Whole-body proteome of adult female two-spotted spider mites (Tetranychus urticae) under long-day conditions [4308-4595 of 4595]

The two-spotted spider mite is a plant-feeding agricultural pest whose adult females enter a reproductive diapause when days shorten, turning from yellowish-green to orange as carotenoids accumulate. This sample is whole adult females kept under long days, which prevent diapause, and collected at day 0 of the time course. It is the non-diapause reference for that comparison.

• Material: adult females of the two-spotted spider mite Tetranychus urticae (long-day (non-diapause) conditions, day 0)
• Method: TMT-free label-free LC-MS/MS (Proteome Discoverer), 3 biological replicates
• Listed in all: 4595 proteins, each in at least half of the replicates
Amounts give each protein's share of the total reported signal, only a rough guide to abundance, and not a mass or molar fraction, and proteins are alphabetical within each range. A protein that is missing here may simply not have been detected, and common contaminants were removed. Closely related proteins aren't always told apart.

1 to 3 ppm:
tetur01g01750 (length:299 (n/a) (phosphatidic acid phosphatase type 2B)); tetur01g02810 (length:563 (n/a) (Hypothetical protein)); tetur01g03230 (length:60 (n/a) (Hypothetical protein)); tetur01g05550 (length:241 (n/a) (putative accessory gland protein)); tetur01g07860 (length:696 (n/a) (PREDICTED: similar to IP15264p)); tetur01g08260 (length:303 (n/a) (hypothetical protein BRAFLDRAFT_63277) (n/a) (hypothetical protein BRAFLDRAFT_63277)); tetur01g09740 (length:1228 (n/a) (PREDICTED: similar to Protein RIC1 homolog)); tetur01g10130 (length:209 (n/a) (unnamed protein product)); tetur01g10490 (length:479 (n/a) (unnamed protein product)); tetur01g14300 (length:156 (n/a) (conserved hypothetical protein)); tetur01g14320 (length:341 (n/a) (PREDICTED: hypothetical protein)); tetur01g14620 (length:567 (n/a) (zinc transporter 9)); tetur02g00140 (length:751 (n/a) (PREDICTED: similar to Protein C12orf11)); tetur02g01110 (length:579 (n/a) (PREDICTED: hypothetical protein)); tetur02g01310 (length:224 (n/a) (rhamnosyltransferase I, subunit B)); tetur02g03780 (length:429 (n/a) (lipase 1)); tetur02g05320 (length:432 (n/a) (PREDICTED: similar to lysosomal acid lipase, putative)); tetur02g05890 (length:535 (n/a) (unnamed protein product)); tetur02g06250 (length:473 (n/a) (unnamed protein product)); tetur02g06290 (length:520 (n/a) (unnamed protein product)); tetur02g06930 (length:586 (TuCCE-15) (Carboxyl/cholinesterase)).
tetur02g07070 (length:350 (n/a) (alpha/beta hydrolase fold protein)); tetur02g07390 (length:1215 (zc3h6) (zinc finger CCCH type containing 6) (n/a) (zinc finger CCCH domain-containing protein 8)); tetur02g07750 (length:491 (n/a) (adenylate cyclase)); tetur02g11180 (length:233 (n/a) (Hypothetical protein)); tetur02g11300 (length:1481 (RhoGAP1A) (Rho GTPase activating protein) (n/a) (RhoGAP1A)); tetur02g13070 (length:663 (n/a) (antigen B membrane protein)); tetur02g13220 (length:331 (DESAT1) (acyl-CoA-delta9-desaturase) (n/a) (stearoyl-CoA desaturase)); tetur02g14881 (length:554 (n/a) (hypothetical protein)); tetur03g02750 (length:827 (n/a) (Hypothetical protein)); tetur03g04040 (length:535 (n/a) (methionyl-tRNA synthetase)); tetur03g06820 (length:249 (n/a) (Hypothetical protein)); tetur03g07360 (length:457 (n/a) (Pk92B)); tetur04g01220 (length:1030 (n/a) (unnamed protein product)); tetur04g01500 (length:323 (n/a) (snurportin-1)); tetur04g03010 (length:123 (n/a) (G patch domain and KOW motifs-containing protein)); tetur04g05790 (length:307 (n/a) (regucalcin)); tetur04g06600 (length:978 (n/a) (PREDICTED: DEAD/H)); tetur04g06810 (length:1725 (n/a) (PREDICTED: remodeling and spacing factor 1)); tetur04g07650 (length:617 (n/a) (PREDICTED: RAB GTPase activating protein 1)); tetur04g09501 (length:329 (n/a) (n/a)); tetur05g02770 (length:670 (HMGR) (HMG-CoA reductase)).
tetur05g03020 (length:787 (n/a) (unnamed protein product)); tetur05g03180 (length:291 (n/a) (RNA-binding protein 42)); tetur05g03540 (length:197 (n/a) (Brix domain-containing protein 1)); tetur05g06940 (length:184 (n/a) (Hypothetical protein)); tetur05g07750 (length:223 (n/a) (autophagy-related protein 101)); tetur06g00570 (length:359 (n/a) (gem-associated protein, putative)); tetur06g04890 (length:257 (n/a) (3-oxoacyl-acyl-carrier-protein reductase)); tetur06g05920 (length:913 (n/a) (hypothetical protein PPL_03608)); tetur06g06320 (length:393 (n/a) (2-C-methyl-D-erythritol 4-phosphate cytidylyltransferase)); tetur06g06330 (length:249 (n/a) (PREDICTED: similar to DKFZP564K2062 protein)); tetur07g01320 (length:442 (n/a) (phosphatidylcholine-sterol acyltransferase)); tetur07g04880 (length:258 (n/a) (39S ribosomal protein L16, mitochondrial precursor)); tetur07g06390 (length:436 (n/a) (Glycosyltransferase, MGT)); tetur07g06860 (length:911 (iGluR2) (Ionotropic Glutamate Receptor) (n/a) (RecName: Full)); tetur08g00190 (length:407 (n/a) (Glycosyltransferase)); tetur08g02890 (length:489 (n/a) (diacylglycerol O-acyltransferase 1)); tetur08g03460 (length:158 (n/a) (conserved hypothetical protein)); tetur08g06110 (length:1568 (n/a) (PREDICTED: tudor domain containing 1)); tetur08g07640 (length:855 (n/a) (PREDICTED: excision repair cross-complementing rodent repair deficiency, complementation group 4)); tetur08g07960 (length:1058 (n/a) (unnamed protein product)); tetur09g03880 (length:315 (SP48) (Serine protease)).
tetur09g04390 (length:1190 (n/a) (Dimodular nonribosomal peptide synthetase)); tetur09g06250 (length:494 (n/a) (unnamed protein product)); tetur09g06560 (length:1710 (PH) (Oocyte-coating Cell surface protein Polehole) (n/a) (PREDICTED: hypothetical protein)); tetur10g00640 (length:375 (n/a) (TBC1 domain family member 22B)); tetur10g00740 (length:380 (n/a) (PREDICTED: similar to lipase 1)); tetur10g02410 (length:314 (n/a) (lambda-crystallin homolog)); tetur10g02600 (length:1454 (sno) (sno, strawberry notch homolog 1) (n/a) (sno, strawberry notch homolog 1)); tetur10g03400 (length:225 (n/a) (unnamed protein product)); tetur10g04390 (length:461 (n/a) (unnamed protein product)); tetur11g00190 (length:279 (n/a) (hypothetical protein TcasGA2_TC011443)); tetur11g05220 (length:297 (SP39) (Serine protease)); tetur12g01080 (length:337 (VPS11) (vacuolar protein sorting 11 homolog) (n/a) (PREDICTED: similar to vacuolar protein sorting 11)); tetur13g01430 (length:475 (n/a) (Golgi-associated PDZ and coiled-coil motif-containing protein)); tetur13g03370 (length:1050 (n/a) (PREDICTED: similar to TMEM1)); tetur13g04180 (length:72 (n/a) (conserved hypothetical protein)); tetur13g04270 (length:271 (n/a) (transmembrane protein 120A)); tetur14g02870 (length:292 (n/a) (elongation of very long chain fatty acids protein 6)); tetur14g02880 (length:516 (n/a) (katanin p60 ATPase-containing subunit A-like 1)); tetur14g02910 (length:219 (MSRB4) (methionine-R-sulfoxide reductase B)); tetur14g03330 (length:399 (n/a) (hyccin)); tetur14g03830 (length:398 (CHT5) (chitinase) (n/a) (chitinase)).
tetur16g01160 (length:526 (n/a) (Hypothetical protein)); tetur16g03100 (length:887 (n/a) (stromal antigen 2 isoform a)); tetur16g03290 (length:792 (n/a) (Hypothetical protein)); tetur16g03858 (length:455 (n/a) (hypothetical protein)); tetur17g01030 (length:322 (n/a) (unknown)); tetur17g01710 (length:151 (n/a) (conserved hypothetical protein)); tetur18g03090 (length:340 (n/a) (diamine acetyltransferase 2)); tetur19g00080 (length:254 (n/a) (transmembrane emp24 domain-containing protein 5 precursor)); tetur19g00350 (length:520 (n/a) (hypothetical protein C02F5.7)); tetur19g00910 (length:1148 (n/a) (unnamed protein product)); tetur19g01150 (length:161 (n/a) (hypothetical protein AaeL_AAEL000930) (n/a) (hypothetical protein AaeL_AAEL000930)); tetur19g01160 (length:776 (pABC-20) (ABC-transporter, putative) (pABC-20) (ABC-transporter, putative)); tetur19g02000 (length:141 (GOT1) (Vesicle transport protein GOT1)); tetur19g02430 (length:1501 (n/a) (PREDICTED: similar to oxidase/peroxidase)); tetur20g01070 (length:599 (n/a) (exonuclease)); tetur20g02950 (length:369 (n/a) (uridine phosphorylase 2)); tetur20g03260 (length:316 (CYP probable pse) (Cytochrome P450 - probable pseudogene)); tetur21g00420 (length:462 (n/a) (unnamed protein product)); tetur21g01660 (length:3562 (n/a) (PREDICTED: similar to SP1070 CG9138-PA)); tetur22g01760 (length:2003 (tou) (toutatis) (DDT) (DDT domain)); tetur23g00920 (length:354 (n/a) (fatty acid synthase)).
tetur23g00940 (length:617 (n/a) (Hypothetical protein)); tetur24g01320 (length:465 (n/a) (Hypothetical protein)); tetur25g01900 (length:227 (n/a) (Hypothetical protein)); tetur25g02020 (length:371 (n/a) (programmed cell death protein 2) (n/a) (programmed cell death protein 2)); tetur26g00220 (length:1133 (n/a) (conserved hypothetical protein)); tetur26g02330 (length:469 (LMBD1) (Probable lysosomal cobalamin transporter CBLF)); tetur27g00160 (length:904 (n/a) (sex comb on midleg-like 2)); tetur27g00330 (length:504 (CYP392E6) (Cytochrome P450 - CYP392E6)); tetur28g01500 (length:123 (n/a) (yippee-like 5)); tetur30g00740 (length:474 (n/a) (Hypothetical protein)); tetur30g01800 (length:280 (n/a) (Hypothetical protein)); tetur31g00130 (length:566 (n/a) (PREDICTED: similar to galactosamine)); tetur31g01920 (length:887 (n/a) (gamma-tubulin complex component 3)); tetur32g01850 (length:541 (n/a) (hypothetical protein BRAFLDRAFT_121310)); tetur33g00220 (length:120 (n/a) (Hypothetical protein)); tetur33g01310 (length:703 (n/a) (unnamed protein product)); tetur33g01350 (length:263 (n/a) (rRNA-processing protein UTP23 homolog)); tetur38g00550 (length:632 (n/a) (hypothetical protein)); tetur39g00050 (length:465 (n/a) (activating signal cointegrator 1 complex subunit 3)); tetur39g00060 (length:592 (n/a) (PREDICTED: similar to Activating signal cointegrator 1 complex subunit 3)); tetur39g00460 (length:349 (n/a) (retinoid X receptor) (n/a) (PREDICTED: similar to F-box/LRR-repeat protein 10) (n/a) (PREDICTED: similar to F-box/LRR-repeat protein 10)).
tetur40g00200 (length:336 (n/a) (PREDICTED: similar to ECM 18)); tetur40g00210 (length:217 (n/a) (Hypothetical protein)); tetur41g00280 (length:2160 (n/a) (PREDICTED: hypothetical protein)); tetur71g00060 (length:879 (n/a) (antigen B membrane protein)).

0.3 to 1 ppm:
tetur01g00580 (length:1660 (TuABCA-01) (ABC-transporter, class A) (ABCAinc-01) (ABC-transporter, class A, incomplete)); tetur01g00890 (length:572 (MIER1) (Mesoderm induction early response protein) (n/a) (mesoderm induction early response 1, family member 3)); tetur01g00990 (length:1260 (rnh-3) (ATP-dependent RNA helicase DHX8); tetur01g03120 (length:248 (n/a) (unnamed protein product)); tetur01g03820 (length:70 (n/a) (undecaprenyldiphospho-muramoylpentapeptide beta-N-acetylglucosaminyltransferase)); tetur01g04170 (length:682 (n/a) (dopamine transporter)); tetur01g11630 (length:379 (n/a) (elongation factor EF-2)); tetur01g12650 (length:462 (elf-1) (DNA-binding protein elf-1) (CP2) (CP2 transcription factor)); tetur02g02830 (length:1325 (n/a) (Hypothetical protein)); tetur02g03150 (length:844 (n/a) (calnexin)); tetur02g04170 (length:453 (MIPP1a) (multiple inositol polyphosphate phosphatase 1)); tetur02g04620 (length:426 (n/a) (unnamed protein product)); tetur02g06110 (length:621 (n/a) (zinc finger protein) (n/a) (conserved hypothetical protein)); tetur02g07010 (length:280 (n/a) (conserved hypothetical protein)); tetur02g07250 (length:523 (n/a) (PREDICTED: similar to Glucosylceramidase precursor)); tetur02g09660 (length:1075 (Brpf1) (bromodomain and PHD finger-containing protein 1) (n/a) (unnamed protein product)); tetur02g12870 (length:612 (n/a) (chromatin assembly factor 1 subunit B)); tetur02g14110 (length:158 (n/a) (Hypothetical protein)); tetur03g05100 (length:483 (CYP392Dn) (Cytochrome P450 CYP392Dn) (CYP) (CYP) (n/a) (Hypothetical protein)); tetur03g05380 (length:288 (n/a) (unnamed protein product)); tetur03g05410 (length:505 (n/a) (PTB domain-containing engulfment adapter protein 1)); tetur03g05540 (length:504 (CYP392E1) (Cytochrome P450 - CYP392E1)); tetur03g06060 (length:419 (n/a) (WD repeat-containing protein 51B)); tetur03g06080 (length:958 (n/a) (PREDICTED: similar to peptidyl-prolyl isomerase G)); tetur03g06600 (length:645 (n/a) (Hypothetical protein)).
tetur04g02080 (length:828 (n/a) (PREDICTED: similar to f-spondin) (n/a) (PREDICTED: similar to f-spondin)); tetur04g02330 (length:489 (n/a) (unnamed protein product)); tetur04g02940 (length:587 (n/a) (conserved hypothetical protein)); tetur04g02990 (length:118 (n/a) (Hypothetical protein)); tetur04g04400 (length:426 (n/a) (Hypothetical protein)); tetur04g05540 (length:1504 (TuABCC-13) (ABC-transporter, class C) (TuABCC-13) (ABC-transporter, class C)); tetur04g05700 (length:747 (n/a) (elongation factor G)); tetur04g08650 (length:272 (n/a) (PREDICTED: hypothetical protein)); tetur05g01330 (length:831 (arm) (armadillo, beta-catenin protein like) (n/a) (beta-catenin protein like)); tetur05g04900 (length:265 (n/a) (unnamed protein product)); tetur05g05610 (length:375 (HESP1) (Highly expressed secreted protein family) (HESP1) (Highly expressed secreted protein family 1) (n/a) (Hypothetical protein)); tetur05g06380 (length:488 (n/a) (hypothetical protein)); tetur06g01690 (length:166 (n/a) (hypothetical protein)); tetur06g03830 (length:355 (n/a) (PREDICTED: hypothetical protein)); tetur06g05830 (length:267 (n/a) (unnamed protein product)); tetur07g00570 (length:247 (n/a) (PREDICTED: similar to nuclear undecaprenyl pyrophosphate synthase 1 homolog)); tetur07g01900 (length:918 (n/a) (PREDICTED: catenin)); tetur08g00490 (length:467 (n/a) (tRNA-dihydrouridine synthase 1-like)); tetur08g02930 (length:397 (n/a) (F-box only protein 22)); tetur08g04170 (length:509 (n/a) (centromere/kinetochore protein zw10 homolog)); tetur08g04330 (length:651 (n/a) (myb-like, SWIRM and MPN domains 1)); tetur08g04600 (length:568 (n/a) (DOM34-interacting protein, putative)); tetur08g06760 (length:361 (n/a) (Hypothetical protein)); tetur09g00310 (length:677 (Su(Dx)) (suppressor of deltex) (n/a) (unnamed protein product)); tetur09g01480 (length:284 (n/a) (methyltransferase-like protein 6)).
tetur09g02600 (length:2961 (n/a) (transformation/transcription domain-associated protein)); tetur09g04550 (length:770 (n/a) (PREDICTED: similar to oxidase/peroxidase)); tetur09g05210 (length:372 (n/a) (Hypothetical protein)); tetur09g06530 (length:457 (n/a) (microspherule protein 1)); tetur10g01100 (length:626 (n/a) (unnamed protein product)); tetur10g04300 (length:1477 (n/a) (unnamed protein product)); tetur10g04990 (length:242 (n/a) (myosin light chain kinase)); tetur10g05310 (length:663 (MSR) (Methionine synthase reductase)); tetur10g05770 (length:429 (MGT1) (glycosyltransferase, GTB/MGT family) (MGT1) (glycosyltransferase, MGT family) (n/a) (n/a)); tetur11g00410 (length:234 (n/a) (secreted salivary gland peptide, putative)); tetur11g03070 (length:243 (n/a) (calcium homeostasis endoplasmic reticulum protein)); tetur11g04960 (length:311 (n/a) (macrophage erythroblast attacher)); tetur12g02290 (length:1395 (n/a) (PREDICTED: polymerase)); tetur12g02450 (length:420 (n/a) (PREDICTED: similar to Low-density lipoprotein receptor-related protein 12 precursor)); tetur12g02490 (length:517 (n/a) (PREDICTED: similar to GA10992-PA)); tetur12g04600 (length:540 (TuCCE-35) (Carboxyl/cholinesterase)); tetur13g00330 (length:513 (n/a) (unnamed protein product)); tetur13g00490 (length:137 (n/a) (beta-lactamase-like protein 2)); tetur13g01690 (length:539 (n/a) (protein RSM22 homolog, mitochondrial precursor)); tetur13g02690 (length:285 (n/a) (conserved hypothetical protein)); tetur13g03030 (length:1172 (n/a) (unnamed protein product)); tetur14g01330 (length:445 (n/a) (PREDICTED: hypothetical protein)); tetur14g02860 (length:263 (n/a) (protein FRG1)); tetur14g02960 (length:494 (n/a) (GTP binding protein 6)); tetur15g00050 (length:1659 (n/a) (SET and WW domain protein)).
tetur15g00930 (length:1478 (n/a) (myosin, putative)); tetur15g02140 (length:393 (n/a) (tumor suppressor candidate 4)); tetur15g03600 (length:415 (n/a) (DNA primase small subunit)); tetur16g00750 (length:586 (n/a) (lysosomal alpha-mannosidase)); tetur16g01840 (length:210 (DDM9-20) (Conserved Protein of Unknown Function with 2 DM9 repeats) (n/a) (unnamed protein product)); tetur16g03330 (length:247 (SPH5) (Serine protease homologue) (SPH) (Serine protease homologue)); tetur16g03490 (length:999 (n/a) (antigen B membrane protein)); tetur17g03550 (length:146 (MDL15) (Conserved secreted protein with MD-2-related lipid recognition domain. ALL2 Group-2 allergen) (n/a) (unknown)); tetur17g03630 (length:483 (HR96-like c) (HR96-like nuclear receptor c)); tetur18g02090 (length:543 (n/a) (poly)); tetur19g00290 (length:436 (n/a) (Vitamin D3 receptor, putative)); tetur19g00740 (length:300 (SP35) (Serine protease)); tetur19g01320 (length:554 (n/a) (serine/threonine-protein kinase PLK1)); tetur19g01540 (length:467 (CHES1) (checkpoint suppressor 1)); tetur19g03300 (length:344 (n/a) (stearoyl-CoA desaturase)); tetur20g01640 (length:1277 (n/a) (ARID4B protein)); tetur20g01680 (length:143 (n/a) (Hypothetical protein)); tetur21g00630 (length:2566 (n/a) (myosin XV, putative)); tetur21g01190 (length:369 (n/a) (SWI/SNF-related matrix-associated actin-dependent regulator of chromatin subfamily B member 1)); tetur21g02430 (length:583 (n/a) (PREDICTED: similar to solute carrier family 5)); tetur21g03310 (length:360 (n/a) (Fibroin) (n/a) (Hypothetical protein)); tetur23g01410 (length:200 (n/a) (Hypothetical protein)); tetur23g01870 (length:696 (n/a) (tyrosine kinase, putative)); tetur24g00220 (length:807 (n/a) (Hypothetical protein)); tetur24g00390 (length:312 (n/a) (boule)).
tetur24g02150 (length:392 (n/a) (Hypothetical protein)); tetur24g02380 (length:332 (n/a) (protein IMPACT)); tetur24g02420 (length:356 (n/a) (DNA repair protein RAD51 homolog 1)); tetur25g00030 (length:333 (n/a) (family with sequence similarity 49, member A)); tetur26g00480 (length:535 (n/a) (UNCoordinated family member)); tetur26g01250 (length:341 (n/a) (Hypothetical protein)); tetur26g02440 (length:921 (n/a) (26S proteasome non-ATPase regulatory subunit 7)); tetur27g00210 (length:174 (CYP probable pse) (Cytochrome P450 - probable pseudogene)); tetur27g00660 (length:2188 (MYR7) (Unconventional myosin)); tetur28g00130 (length:157 (n/a) (unknown)); tetur28g00900 (length:306 (n/a) (elongation of very long chain fatty acids protein 1)); tetur28g01160 (length:781 (n/a) (unnamed protein product)); tetur28g02280 (length:866 (n/a) (fatty acid synthase)); tetur29g00930 (length:580 (TuCCE-49) (Carboxyl/cholinesterase)); tetur30g00070 (length:130 (n/a) (mitochondrial intermembrane space import and assembly protein 40)); tetur30g00610 (length:159 (n/a) (Hypothetical protein)); tetur32g02130 (length:616 (n/a) (high-affinity choline transporter)); tetur33g00320 (length:193 (n/a) (anaphase-promoting complex subunit 10)); tetur35g00740 (length:617 (n/a) (DEAH)); tetur35g01070 (length:297 (n/a) (lipase)); tetur36g00190 (length:283 (n/a) (PREDICTED: similar to CG18549 CG18549-PA)); tetur39g00550 (length:306 (n/a) (unnamed protein product)); tetur43g00470 (length:763 (n/a) (unnamed protein product)).

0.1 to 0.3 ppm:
tetur01g04580 (length:405 (SP15/C) (Serine protease, clip domain)); tetur01g08780 (length:1446 (CAP-D2) (condensin I complex Non-SMC subunit D2, condensin complex component CND1) (n/a) (condensin complex subunit 1)); tetur02g11490 (length:333 (n/a) (ataxin 3 variant ref)); tetur02g12640 (length:1379 (Sos) (son of sevenless homolog 2) (n/a) (PREDICTED: son of sevenless homolog 2)); tetur04g01900 (length:105 (n/a) (calmodulin)); tetur04g05850 (length:378 (n/a) (Hypothetical protein)); tetur04g09170 (length:325 (n/a) (syntaxin 16)); tetur05g06890 (length:540 (n/a) (ankyrin repeat protein)); tetur06g06662 (length:214 (n/a) (n/a)); tetur07g03900 (length:2401 (nej) (nejire (nej)) (zf-TAZ) (CREB-binding protein homolog) (zf-TAZ) (TAZ zinc finger)); tetur10g00520 (length:2118 (virilizer (vir)) (virilizer homolog); tetur10g01120 (length:2455 (n/a) (PREDICTED: similar to zinc finger, FYVE domain containing 26)); tetur10g03040 (length:89 (n/a) (metallothionein)); tetur10g03250 (length:614 (n/a) (guanylate cyclase soluble subunit beta-1)); tetur11g04670 (length:605 (n/a) (BRCA1-associated protein)); tetur11g06310 (length:584 (n/a) (unnamed protein product)); tetur128g00030 (length:392 (n/a) (serpin 3 inhibitory serine protease inhibitor)); tetur12g03490 (length:226 (PTPL1) (Protein tyrosine phosphatase-like protein)); tetur12g04440 (length:554 (n/a) (CPD photolyase)); tetur13g02810 (length:324 (n/a) (beta-1,3-galactosyltransferase 2)); tetur15g02010 (length:175 (Ast-CC-1) (Neuropeptide precursor.) (Ast-CC-1) (Neuropeptide precursor.) (Ast-CC) (Neuropeptide precursor.)); tetur18g03070 (length:617 (foxo) (forkhead box, sub-group O)); tetur25g00070 (length:440 (Maf) (transcription factor MafB)); tetur25g02060 (length:515 (CYP389B1) (Cytochrome P450 - CYP389B1)); tetur26g01800 (length:704 (n/a) (peroxisomal acyl-coenzyme A oxidase 3)); tetur30g01860 (length:63 (n/a) (PREDICTED: hypothetical protein)).
tetur30g02380 (length:922 (n/a) (mitogen-activated protein kinase kinase kinase kinase 5)); tetur37g00080 (length:607 (n/a) (unnamed protein product)); tetur53g00040 (length:1312 (n/a) (lipase 1)).

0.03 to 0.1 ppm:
tetur01g13090 (length:362 (n/a) (Hypothetical protein)); tetur07g03670 (length:1547 (n/a) (transcriptional regulator ATRX)); tetur26g01130 (length:561 (TuCCE-47) (Carboxyl/cholinesterase)); tetur27g02598 (length:501 (CYP392E4) (Cytochrome P450 - CYP392E4) (CYP392E4) (cytochrome P450 - CYP392E4) (n/a) (hypothetical protein)).

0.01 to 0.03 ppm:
tetur03g00500 (length:904 (rnh-2) (similar to pre-mRNA splicing factor ATP-dependent RNA helicase PRP22).

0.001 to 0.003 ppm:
tetur22g00370 (length:149 (n/a) (Glycosyltransferase, MGT)).